Effect of CRISPR knockout of Tmed10 on activated mouse OT-I CD8 T cells

OT-I/Cas9 mouse CD8 T cells were transduced with a guide RNA targeting Tmed10 or a non-targeting control, expanded in culture and restimulated with anti-CD3 for 24 hours. TMED10 is a p24-family cargo receptor that moves selected proteins from the endoplasmic reticulum to the Golgi and forms complexes with other TMED proteins. The knockouts are pools of edited primary cells from individual spleens, not single-cell clones.

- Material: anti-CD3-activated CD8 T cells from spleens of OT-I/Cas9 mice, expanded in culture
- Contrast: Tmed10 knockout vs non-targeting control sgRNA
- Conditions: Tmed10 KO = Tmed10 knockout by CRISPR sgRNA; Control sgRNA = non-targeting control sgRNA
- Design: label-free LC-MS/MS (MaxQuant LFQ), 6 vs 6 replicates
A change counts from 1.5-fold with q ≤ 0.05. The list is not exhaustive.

Of 3436 proteins tested, 28 were higher and 51 lower in “Tmed10 KO” than in “Control sgRNA”.

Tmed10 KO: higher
Cystathionine gamma-lyase (Cth) [Q8VCN5]: 2.9×, 5/5 agree; Protein transport protein Sec23A (Sec23a) [Q01405]: 2.5×, 6/6 agree; Phosphoenolpyruvate carboxykinase [GTP], mitochondrial (Pck2) [Q8BH04]: 2.3×, 6/6 agree; Interferon gamma (Ifng) [P01580]: 2×, 6/6 agree; Acylphosphatase-1 (Acyp1) [P56376]: 1.9×, 5/5 agree; ATP synthase F(0) complex subunit j, mitochondrial (Atp5mj) [P56379]: 1.9×, 4/4 agree; Protein PRRC1 (Prrc1) [Q3UPH1]: 1.8×, 5/5 agree; Cyclin-dependent kinase 4 inhibitor B (Cdkn2b) [P55271]: 1.8×, 6/6 agree; 2-iminobutanoate/2-iminopropanoate deaminase (Rida) [P52760]: 1.8×, 4/4 agree; Phosphoserine phosphatase (Psph) [Q99LS3]: 1.7×, 6/6 agree; Ubiquitin-ribosomal protein eL40 fusion protein (Uba52) [P62984]: 1.7×, 4/4 agree; E3 ubiquitin-protein ligase TRIM32 (Trim32) [Q8CH72]: 1.7×, 4/4 agree; Pyrroline-5-carboxylate reductase 1, mitochondrial (Pycr1) [Q922W5]: 1.7×, 6/6 agree; Ras suppressor protein 1 (Rsu1) [Q01730]: 1.6×, 6/6 agree.
Aldo-keto reductase family 1 member C13 (Akr1c13) [Q8VC28]: 1.6×, 6/6 agree; Cysteine-rich protein 1 (Crip1) [P63254]: 1.6×, 6/6 agree; Phosphoacetylglucosamine mutase (Pgm3) [Q9CYR6]: 1.6×, 6/6 agree; Scinderin (Scin) [Q60604]: 1.6×, 6/6 agree; Mannose-1-phosphate guanylyltransferase catalytic subunit beta (Gmppb) [Q8BTZ7]: 1.6×, 6/6 agree; N-acetylglucosamine-6-phosphate deacetylase (Amdhd2) [Q8JZV7]: 1.6×, 6/6 agree; ADP-ribosylation factor GTPase-activating protein 1 (Arfgap1) [Q9EPJ9]: 1.6×, 6/6 agree; Protein transport protein Sec31A (Sec31a) [Q3UPL0]: 1.6×, 6/6 agree; Oxysterol-binding protein 1 (Osbp) [Q3B7Z2]: 1.6×, 6/6 agree; Protein S100-A6 (S100a6) [P14069]: 1.6×, 5/6 agree; Golgin subfamily A member 5 (Golga5) [Q9QYE6]: 1.6×, 6/6 agree; Alpha-endosulfine (Ensa) [P60840]: 1.6×, 6/6 agree; Coatomer subunit epsilon (Cope) [O89079]: 1.5×, 6/6 agree; Cold-inducible RNA-binding protein (Cirbp) [P60824]: 1.5×, 4/4 agree.

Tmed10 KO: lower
Transmembrane emp24 domain-containing protein 10 (Tmed10) [Q9D1D4]: 6.8×, 3/3 agree; Nucleobindin-1 (Nucb1) [Q02819]: 6.1×, 6/6 agree; Vesicular integral-membrane protein VIP36 (Lman2) [Q9DBH5]: 4.1×, 6/6 agree; Transmembrane emp24 domain-containing protein 9 (Tmed9) [Q99KF1]: 4.1×, 6/6 agree; Peptidyl-prolyl cis-trans isomerase B (Ppib) [P24369]: 3.8×, 6/6 agree; Endoplasmic reticulum aminopeptidase 1 (Erap1) [Q9EQH2]: 3.5×, 5/5 agree; Golgin subfamily A member 2 (Golga2) [Q921M4]: 2.6×, 5/5 agree; Electrogenic aspartate/glutamate antiporter SLC25A13, mitochondrial (Slc25a13) [Q9QXX4]: 2.5×, 4/4 agree; Granzyme C (Gzmc) [P08882]: 2.2×, 6/6 agree; Granzyme G (Gzmg) [P13366]: 2×, 6/6 agree; PRA1 family protein 3 (Arl6ip5) [Q8R5J9]: 2×, 5/5 agree; Inactive phospholipase C-like protein 2 (Plcl2) [Q8K394]: 2×, 4/4 agree; Embigin (Emb) [P21995]: 2×, 6/6 agree; Sodium bicarbonate cotransporter 3 (Slc4a7) [Q8BTY2]: 1.9×, 5/5 agree; Endoplasmic reticulum metallopeptidase 1 (Ermp1) [Q3UVK0]: 1.9×, 2/2 agree; Granzyme E (Gzme) [P08884]: 1.9×, 6/6 agree; Ras-related protein Rab-10 (Rab10) [P61027]: 1.9×, 6/6 agree; Lysosomal alpha-mannosidase (Man2b1) [O09159]: 1.8×, 6/6 agree.
Signal peptidase complex catalytic subunit SEC11A (Sec11a) [Q9R0P6]: 1.8×, 6/6 agree; Reticulon-4 (Rtn4) [Q99P72]: 1.8×, 5/5 agree; Peroxiredoxin-4 (Prdx4) [O08807]: 1.8×, 5/5 agree; Prelamin-A/C (Lmna) [P48678]: 1.7×, 6/6 agree; Very-long-chain enoyl-CoA reductase (Tecr) [Q9CY27]: 1.7×, 6/6 agree; ER membrane protein complex subunit 1 (Emc1) [Q8C7X2]: 1.7×, 5/5 agree; Interleukin-2 receptor subunit beta (Il2rb) [P16297]: 1.7×, 6/6 agree; Interleukin-2 receptor subunit alpha (Il2ra) [P01590]: 1.7×, 6/6 agree; Transforming growth factor beta-1 proprotein (Tgfb1) [P04202]: 1.7×, 3/3 agree; Interferon-induced transmembrane protein 3 (Ifitm3) [Q9CQW9]: 1.7×, 5/5 agree; 5'-3' exonuclease PLD3 (Pld3) [O35405]: 1.6×, 6/6 agree; Zinc finger CCHC domain-containing protein 10 (Zcchc10) [Q9CX48]: 1.6×, 6/6 agree; Plasma membrane calcium-transporting ATPase 4 (Atp2b4) [Q6Q477]: 1.6×, 3/3 agree; Perforin-1 (Prf1) [P10820]: 1.6×, 6/6 agree; Ras-related protein Rab-27A (Rab27a) [Q9ERI2]: 1.6×, 6/6 agree; Acyl-CoA 6-desaturase (Fads2) [Q9Z0R9]: 1.6×, 2/2 agree; Granzyme D (Gzmd) [P11033]: 1.6×, 6/6 agree; Lysosome-associated membrane glycoprotein 2 (Lamp2) [P17047]: 1.6×, 6/6 agree.
Transferrin receptor protein 1 (Tfrc) [Q62351]: 1.6×, 6/6 agree; Interleukin-12 receptor subunit beta-1 (Il12rb1) [Q60837]: 1.6×, 4/4 agree; Very-long-chain (3R)-3-hydroxyacyl-CoA dehydratase 3 (Hacd3) [Q8K2C9]: 1.6×, 6/6 agree; E3 ubiquitin-protein ligase UHRF1 (Uhrf1) [Q8VDF2]: 1.6×, 6/6 agree; Nucleolar protein 11 (Nol11) [Q8BJW5]: 1.5×, 5/5 agree; Integrin alpha-L (Itgal) [P24063]: 1.5×, 6/6 agree; Cell growth-regulating nucleolar protein (Lyar) [Q08288]: 1.5×, 6/6 agree; CAAX prenyl protease 1 homolog (Zmpste24) [Q80W54]: 1.5×, 5/5 agree; Lymphocyte activation gene 3 protein (Lag3) [Q61790]: 1.5×, 6/6 agree; Chromatin assembly factor 1 subunit B (Chaf1b) [Q9D0N7]: 1.5×, 2/2 agree; Phosphatidylinositol-3-phosphatase SAC1 (Sacm1l) [Q9EP69]: 1.5×, 6/6 agree; Kinectin (Ktn1) [Q61595]: 1.5×, 6/6 agree; Sterol-4-alpha-carboxylate 3-dehydrogenase, decarboxylating (Nsdhl) [Q9R1J0]: 1.5×, 6/6 agree; DNA primase large subunit (Prim2) [P33610]: 1.5×, 3/3 agree; Rap1 GTPase-GDP dissociation stimulator 1 (Rap1gds1) [E9Q912]: 1.5×, 6/6 agree.

Besides TMED10 itself, its partner TMED9, the cargo receptor LMAN2, nucleobindin-1, cyclophilin B and ERAP1 decrease, and COPII and COPI components (Sec23a, Sec31a, Cope, Arfgap1) increase, pointing to a remodelled early secretory pathway. Several granzymes (C, D, E, G) and the IL-2 receptor alpha and beta chains are lower, while interferon gamma and stress-inducible amino-acid enzymes such as Cth, Psph and Pycr1 are higher. The six replicates per group derive from three spleens, so they are not six independent animals.